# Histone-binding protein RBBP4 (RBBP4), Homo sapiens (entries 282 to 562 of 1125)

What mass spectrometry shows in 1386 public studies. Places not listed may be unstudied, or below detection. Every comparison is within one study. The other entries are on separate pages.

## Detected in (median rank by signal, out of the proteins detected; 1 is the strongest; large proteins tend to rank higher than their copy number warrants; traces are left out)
- DKFZ-BT40 cells	#680 of 5600 (1 study)
- skin-derived mast cells	#580 of 4100 (1 study)
- OECM-1 cells	#740 of 6700 (1 study)
- RMG-1 cells	#460 of 2500 (1 study)
- ChiPS4 cells	#570 of 3900 (1 study)
- A375 cells	#690 of 5600 (16 studies, middle half 450 to 1100)
- gastric tumor tissue immune cells	#370 of 1600 (1 study)
- Flp-In T-REx 293 cells	#840 of 8300 (1 study)
- LS174T cells	#640 of 4700 (2 studies, 230 to 1000)
- HBLAK cells	#460 of 2400 (1 study)
- 786-O cells	#410 of 1900 (2 studies, 380 to 440)
- SK-HEP-1 cells	#580 of 3600 (1 study)
- BEAS-2B cells	#480 of 2500 (3 studies, 310 to 530)
- ABC-1 cells	#550 of 3300 (1 study)
- C1R cells	#460 of 2200 (1 study)
- Expi293F cells	#570 of 3400 (1 study)
- H1299 cells	#830 of 7300 (3 studies, 250 to 2100)
- MelJuso cells	#570 of 3400 (1 study)
- iPSC-derived neural stem cells	#380 of 1500 (1 study)
- hTERT-BJ-5ta fibroblasts	#470 of 2300 (1 study)
- MKN cells	#460 of 2200 (1 study)
- H1944 cells	#510 of 2700 (1 study)
- RPTEC/TERT1 cells	#570 of 3300 (2 studies, 450 to 690)
- GAMG cells	#820 of 7000 (2 studies, 710 to 940)
- Huh7 cells (Homo sapiens with Zika virus)	#420 of 1800 (1 study)
- CHP-212 cells	#430 of 1900 (1 study)
- A1847 cells	#660 of 4400 (1 study)
- OE33 cells	#670 of 4600 (2 studies, 380 to 960)
- renal proximal tubular epithelial cells (Homo sapiens with BK polyomavirus)	#870 of 7500 (1 study)
- SeAx cells	#600 of 3500 (1 study)
- medulloblastoma	#890 of 7700 (2 studies, 320 to 1500)
- HT-1080 cells	#690 of 4600 (4 studies, 420 to 970)
- N/TERT keratinocytes	#700 of 4700 (1 study)
- DKFZ-BT66 cells	#770 of 5700 (1 study)
- granulosa cells	#650 of 4000 (4 studies, 500 to 1300)
- melanoma tumor	#540 of 2700 (1 study)
- peripheral blood mononuclear cells	#800 of 5900 (5 studies, 470 to 2500)
- Capan-2 cells	#510 of 2400 (3 studies, 350 to 910)
- ARPE-19 cells	#840 of 6600 (2 studies, 460 to 1200)
- THP-1 macrophages	#660 of 4000 (10 studies, middle half 590 to 870)
- coronary artery endothelial cells	#580 of 3100 (3 studies, 560 to 580)
- OCI cells	#560 of 2900 (1 study)
- HMy2.C1R cells	#920 of 7700 (1 study)
- HPAC cells	#510 of 2400 (3 studies, 500 to 2300)
- OMM2.5 cells	#610 of 3400 (1 study)
- skin organoid epidermis	#890 of 7100 (1 study)
- renal proximal tubular epithelial cells	#920 of 7500 (1 study)
- HSMM-C3 cells	#680 of 4100 (1 study)
- SUM159PT cells	#790 of 5600 (6 studies, 280 to 2200)
- colorectal tumor	#680 of 4000 (5 studies, 640 to 1900)
- differentiated SH-SY5Y cells	#390 of 1300 (1 study)
- iPSC-derived neural stem cells (Homo sapiens with Dengue virus)	#410 of 1500 (1 study)
- embryo	#370 of 1200 (1 study)
- cerebellar white matter	#320 of 890 (1 study)
- MCF10A cells	#620 of 3400 (11 studies, middle half 550 to 930)
- HCC38 cells	#330 of 960 (1 study)
- infrarenal aorta	#520 of 2300 (1 study)
- MIA PaCa-2 cells	#760 of 5000 (12 studies, middle half 470 to 1400)
- PC-3 cells	#780 of 5200 (11 studies, middle half 710 to 1200)
- OVCAR-8 cells	#840 of 6000 (3 studies, 330 to 2200)
- SK-N-BE(2) cells	#880 of 6600 (2 studies, 200 to 1600)
- umbilical vein endothelial cells	#700 of 4100 (6 studies, 580 to 1500)
- HMEC-1 cells	#640 of 3300 (1 study)
- HFE cells	#450 of 1700 (1 study)
- differentiated neurons	#630 of 3200 (1 study)
- gingival crevicular fluid (Homo sapiens with microbial community)	#550 of 2500 (1 study)
- mural thrombus	#460 of 1700 (1 study)
- UPMD2 cells	#630 of 3200 (1 study)
- H226 cells	#630 of 3100 (1 study)
- urothelial cells (Homo sapiens with BK polyomavirus)	#980 of 7500 (1 study)
- bronchial epithelial cells (Homo sapiens with Severe acute respiratory syndrome coronavirus 2)	#830 of 5400 (1 study)
- urothelial cells	#990 of 7500 (1 study)
- endometrium	#720 of 4000 (1 study)
- KM12SM cells	#930 of 6700 (1 study)
- NUGC cells	#540 of 2200 (1 study)
- articular chondrocytes	#970 of 7200 (1 study)
- adipose-derived stem cells	#640 of 3100 (1 study)
- 2-cell embryo	#900 of 6100 (1 study)
- HFFF2 cells (Homo sapiens with Human betaherpesvirus 5)	#950 of 6800 (1 study)
- UPMM3 cells	#650 of 3200 (1 study)
- germinal vesicle oocytes	#900 of 6000 (1 study)
- WM-266-4 cells	#580 of 2500 (1 study)
- SW480 cells	#940 of 6500 (9 studies, middle half 600 to 1100)
- NCI-H292 cells	#910 of 6000 (1 study)
- bronchial epithelial cells (Homo sapiens with Severe acute respiratory syndrome-related coronavirus)	#870 of 5400 (1 study)
- internal thoracic artery endothelial cells	#650 of 3000 (1 study)
- A375R cells	#880 of 5600 (1 study)
- QH cells	#700 of 3500 (1 study)
- RPE1 cells	#650 of 3000 (5 studies, 500 to 770)
- MCF-7 cells	#770 of 4200 (35 studies, middle half 580 to 1300)
- HMC3 cells	#1100 of 8200 (1 study)
- monocyte-derived macrophages	#780 of 4300 (9 studies, middle half 640 to 1000)
- iPSC-derived cortical neurons	#880 of 5500 (2 studies, 280 to 1500)
- HPNE cells	#840 of 4900 (1 study)
- LPS141 cells	#1100 of 8200 (1 study)
- thyroid gland	#770 of 4100 (2 studies, 750 to 790)
- organotypic epidermis	#990 of 6700 (1 study)
- LS1034 cells	#1100 of 7900 (1 study)
- enteroids	#960 of 6300 (1 study)
- HPDE cells	#610 of 2500 (1 study)
- exocrine pancreas parenchyma	#940 of 5900 (1 study)
- gastric cancer cell lines	#1100 of 7500 (1 study)
- A-498 cells	#890 of 5300 (2 studies, 520 to 1300)
- stem cell-derived cerebral organoids	#920 of 5600 (1 study)
- HEK293T cells (Homo sapiens with Human immunodeficiency virus 2)	#350 of 820 (1 study)
- DLD-1 cells	#760 of 3800 (9 studies, middle half 580 to 950)
- 293T cells (Homo sapiens with Severe acute respiratory syndrome coronavirus 2)	#1100 of 7600 (1 study)
- intracellular in epithelial cells (Pseudomonas aeruginosa with Homo sapiens)	#810 of 4200 (1 study)
- KM12C cells	#1000 of 6800 (1 study)
- glioblastoma cells	#1000 of 6400 (5 studies, 230 to 3000)
- HEK293A cells	#830 of 4400 (1 study)
- breast tumor	#800 of 4100 (7 studies, 290 to 3300)
- Huh7 cells (Homo sapiens with Severe acute respiratory syndrome coronavirus 2)	#960 of 5900 (2 studies, 710 to 1200)
- LNCaP cells	#790 of 4000 (7 studies, 290 to 1300)
- low-grade serous ovarian carcinoma cell lines	#920 of 5500 (1 study)
- osteosarcoma cells	#1100 of 7100 (1 study)
- bone marrow mesenchymal progenitor cells	#740 of 3500 (1 study)
- CHLA-266 cells	#660 of 2700 (1 study)
- HT-29 cells	#1100 of 7100 (6 studies, 210 to 1800)
- HEK293T cells (Homo sapiens with Human immunodeficiency virus 1)	#360 of 800 (1 study)
- HaCaT cells	#720 of 3200 (8 studies, middle half 410 to 1200)
- RC-K8 cells	#1100 of 7800 (1 study)
- epithelial cells	#680 of 2900 (1 study)
- gastric tumor tissue	#490 of 1500 (1 study)
- induced neurons	#980 of 5900 (5 studies, 470 to 2700)
- ovarian tumor	#1100 of 7300 (3 studies, 710 to 2100)
- striatum	#370 of 840 (1 study)
- iPSC-derived midbrain dopaminergic neurons	#1100 of 6800 (2 studies, 830 to 1300)
- KGN cells	#830 of 4100 (3 studies, 780 to 1500)
- gingival fibroblasts (Homo sapiens with Human alphaherpesvirus 1)	#940 of 5200 (1 study)
- pancreatic tumor epithelium	#740 of 3200 (1 study)
- T24 cells	#870 of 4400 (4 studies, 270 to 2500)
- DAOY cells	#1000 of 5900 (2 studies, 390 to 1600)
- Caco-2 cells	#930 of 4900 (6 studies, 340 to 1700)
- U937 cells	#1000 of 5800 (5 studies, 89 to 2900)
- MDA-MB-231 cells	#900 of 4500 (37 studies, middle half 550 to 1500)
- paraganglioma	#790 of 3500 (1 study)
- HepAD38 cells	#900 of 4400 (1 study)
- ovarian carcinoma	#900 of 4400 (1 study)
- oral squamous cell carcinoma	#920 of 4600 (1 study)
- A549 cells (Homo sapiens with Influenza B virus)	#1000 of 5300 (1 study)
- Hs 766T cells	#670 of 2400 (2 studies, 370 to 970)
- breast	#1100 of 5900 (3 studies, 840 to 2500)
- B cells	#750 of 2900 (3 studies, 360 to 1900)
- bone marrow reticulocytes	#580 of 1700 (1 study)
- tonsil	#840 of 3600 (2 studies, 500 to 1200)
- head and neck squamous cell carcinoma tumor	#1400 of 9200 (1 study)
- MDA-MB-436 cells	#570 of 1600 (1 study)
- blood neutrophils	#880 of 3900 (8 studies, middle half 780 to 1000)
- A549 cells	#1100 of 6200 (30 studies, middle half 710 to 1700)
- monocytes	#760 of 2900 (4 studies, 400 to 1100)
- imBMEP-A cells	#840 of 3500 (1 study)
- iPSC-derived neural stem cells (Homo sapiens with Zika virus)	#550 of 1500 (1 study)
- UPMM2 cells	#780 of 3000 (1 study)
- epidermis	#610 of 1800 (2 studies, 510 to 700)
- circulating osteoprogenitor cells	#760 of 2900 (1 study)
- HPAF-II cells	#880 of 3800 (2 studies, 780 to 970)
- bronchial epithelial cells	#960 of 4600 (2 studies, 910 to 1000)
- SW1710 cells	#720 of 2500 (1 study)
- nasal mucosa	#900 of 4000 (1 study)
- U1 cells (Homo sapiens with Human immunodeficiency virus 1)	#1200 of 6400 (1 study)
- epidermal keratinocytes	#790 of 2900 (3 studies, 680 to 840)
- skin	#850 of 3400 (11 studies, middle half 640 to 1100)
- pancreatic stellate cells	#950 of 4200 (1 study)
- LNCaP-abl cells	#630 of 1900 (1 study)
- HLE-B3 cells	#990 of 4600 (1 study)
- coronary artery smooth muscle cells	#880 of 3600 (2 studies, 730 to 1000)
- HBEC3-KT cells	#1000 of 4600 (1 study)
- RERF-LC-KJ cells	#840 of 3300 (1 study)
- VM-Cub-1 cells	#720 of 2400 (1 study)
- colon organoids	#860 of 3300 (3 studies, 770 to 1000)
- intestine	#750 of 2600 (1 study)
- H1688 cells	#700 of 2200 (1 study)
- subplate	#430 of 830 (1 study)
- mature monocyte-derived dendritic cells (Homo sapiens with human herpesvirus 2)	#930 of 3800 (1 study)
- liver sinusoidal endothelial cells	#1200 of 6800 (1 study)
- pancreatic ductal adenocarcinoma cells	#570 of 1400 (1 study)
- esophagus	#1000 of 4600 (4 studies, 980 to 1100)
- AsPC-1 cells	#960 of 4000 (3 studies, 440 to 2000)
- hTERT RPE-1 cells	#1300 of 7100 (3 studies, 710 to 3500)
- bile duct	#1000 of 4600 (1 study)
- SK-OV-3 cells	#890 of 3400 (4 studies, 280 to 1400)
- dental pulp stem cells	#1000 of 4400 (1 study)
- keratinocytes	#980 of 4100 (6 studies, 690 to 1100)
- amniotic fluid cells	#800 of 2700 (1 study)
- high-grade glioma	#900 of 3500 (2 studies, 900 to 910)
- H4 neuroglioma cells	#900 of 3500 (1 study)
- SQ20B cells	#870 of 3200 (1 study)
- iPSC-derived microglia	#1200 of 6500 (3 studies, 970 to 1300)
- monocyte-derived mature dendritic cells (Homo sapiens with Human alphaherpesvirus 2)	#970 of 3900 (1 study)
- SNU-475 cells	#500 of 1000 (1 study)
- C-28/I2 cells	#960 of 3800 (1 study)
- monocyte-derived mature dendritic cells (Homo sapiens with Human alphaherpesvirus 1)	#980 of 3900 (1 study)
- intestinal epithelial cell monolayers	#1200 of 5500 (1 study)
- ascending colon	#750 of 2300 (1 study)
- HCT-15 cells	#1200 of 5900 (2 studies, 380 to 2000)
- BJ-5ta cells	#1300 of 6400 (1 study)
- monocyte-derived mature dendritic cells	#990 of 3900 (1 study)
- HEK293T cells (Homo sapiens with Severe acute respiratory syndrome coronavirus 2)	#1200 of 5200 (1 study)
- NCI-H2030 cells	#1300 of 6500 (2 studies, 660 to 1900)
- neutrophils	#880 of 3100 (4 studies, 340 to 980)
- EGI-1 cells	#1200 of 5800 (1 study)
- mature monocyte-derived dendritic cells	#990 of 3800 (1 study)
- OV231 cells	#1400 of 7200 (1 study)
- Patu-T cells	#840 of 2800 (1 study)
- glioma stem cells	#1300 of 7000 (3 studies, 930 to 5600)
- A549-hACE2 cells	#1300 of 6700 (1 study)
- A549-hACE2 cells (Homo sapiens with Severe acute respiratory syndrome coronavirus 2)	#1300 of 6700 (1 study)
- ileum	#970 of 3500 (1 study)
- urinary bladder	#1100 of 4600 (1 study)
- colon mucosa	#1000 of 3700 (4 studies, 760 to 1900)
- cerebellar cortex	#460 of 790 (1 study)
- glomeruli	#1000 of 4000 (2 studies, 960 to 1100)
- SW1463 cells	#1500 of 8600 (1 study)
- NCI-H23 cells	#1300 of 6100 (2 studies, 660 to 1900)
- maternal-fetal contact region	#580 of 1200 (1 study)
- medulloblastoma tumor	#1500 of 8300 (1 study)
- BT-549 cells	#1300 of 5900 (4 studies, 170 to 2600)
- BLM cells	#1500 of 7700 (1 study)
- oocytes	#730 of 1900 (1 study)
- honeycomb cyst airway	#990 of 3500 (1 study)
- glioblastoma tumor	#940 of 3100 (1 study)
- CFPAC-1 cells	#780 of 2200 (2 studies, 640 to 920)
- Tig120 fibroblasts	#980 of 3500 (1 study)
- HFF-1 cells (Homo sapiens with Monkeypox virus)	#920 of 3000 (1 study)
- OV81.2 cells	#1400 of 7200 (1 study)
- brain microvascular endothelial cells	#1200 of 4900 (5 studies, 490 to 2100)
- HCCLM3 cells	#1300 of 5800 (1 study)
- mesenchymal stem cells	#1200 of 4800 (4 studies, 580 to 4300)
- menstrual blood-derived mesenchymal stem cells	#610 of 1300 (1 study)
- KM12 cells	#1300 of 5500 (2 studies, 91 to 2400)
- craniopharyngioma	#1000 of 3600 (1 study)
- microglia	#1500 of 7200 (1 study)
- glioblastoma stem cells	#940 of 2900 (2 studies, 920 to 960)
- pancreatic tumor	#1200 of 5100 (4 studies, 910 to 1800)
- SKOV3-IP1 cells	#1400 of 6300 (1 study)
- small airway	#900 of 2600 (1 study)
- Calu-3 cells (Homo sapiens with Severe acute respiratory syndrome coronavirus 2)	#1500 of 7400 (4 studies, 1100 to 1800)
- giant cell tumor of bone cells	#1500 of 7000 (1 study)
- WI-38 cells	#890 of 2500 (1 study)
- C3A cells	#1000 of 3400 (1 study)
- mesangial cells	#1500 of 6800 (1 study)
- lung	#1000 of 3400 (9 studies, middle half 770 to 1300)
- TEX cells	#1500 of 6800 (1 study)
- cholangiocytes	#1500 of 7500 (1 study)
- monocyte-derived dendritic cells	#830 of 2100 (1 study)
- epithelium overlying fibroblastic foci	#900 of 2500 (1 study)
- Calu-3 cells	#1600 of 7400 (2 studies, 1100 to 2000)
- cortical neurons	#840 of 2200 (1 study)
- alveolar type 2 epithelial cells	#930 of 2600 (1 study)
- NCI-H838 cells	#1000 of 3100 (1 study)
- meningioma	#850 of 2100 (1 study)
- AC16 cells (Homo sapiens with Severe acute respiratory syndrome coronavirus 2)	#1200 of 4400 (1 study)
- thoracic aorta	#1500 of 6800 (1 study)
- NCI-H1975 cells	#1400 of 5500 (2 studies, 920 to 1800)
- MCF7-TR cells	#1000 of 3100 (1 study)
- pancreatic cancer cells	#1500 of 6300 (3 studies, 1000 to 2300)
- Caco-2 cells (Homo sapiens with Severe acute respiratory syndrome coronavirus 2)	#1300 of 5100 (4 studies, 870 to 2000)
- cancer cell lines	#1600 of 6900 (2 studies, 1200 to 1900)
- mature monocyte-derived dendritic cells (Homo sapiens with human herpesvirus 1)	#1100 of 3800 (1 study)
- monocytes (Homo sapiens with Zika virus)	#1000 of 2800 (1 study)
- cartilage chondrocytes	#1000 of 3100 (1 study)
- HFF-1 cells	#1300 of 4700 (4 studies, 900 to 1900)
- SK-MEL-2 cells	#1700 of 8000 (1 study)
- low-grade serous ovarian cancer cells	#1100 of 3400 (1 study)
- SaOS-2 cells	#1400 of 5400 (2 studies, 1100 to 1700)
- hCMEC/D3 cells	#1400 of 5500 (2 studies, 640 to 2200)
- olfactory bulb	#1000 of 2700 (1 study)
- pericytes (Homo sapiens with Severe acute respiratory syndrome coronavirus 2)	#1500 of 6500 (1 study)
- NALM-6 cells	#1700 of 8100 (1 study)
- OKF6/TERT1 cells	#1200 of 4100 (1 study)
- iPSC-derived macrophages	#1400 of 5300 (3 studies, 560 to 2300)
- gastric tumor stroma	#760 of 1500 (1 study)
- NCH82 cells	#990 of 2600 (1 study)
- LNCaP AI cells	#1600 of 6700 (1 study)
- placenta	#890 of 2100 (2 studies, 710 to 1100)
- PEO1 cells	#1600 of 6300 (1 study)
- kidney tubulointerstitium	#1600 of 6800 (1 study)
- SK-BR-3 cells	#1500 of 5600 (3 studies, 420 to 2500)
- CD4+CCR6+ T cells	#1400 of 5000 (1 study)
- iPSC-derived astrocytes	#1600 of 6800 (3 studies, 1000 to 1800)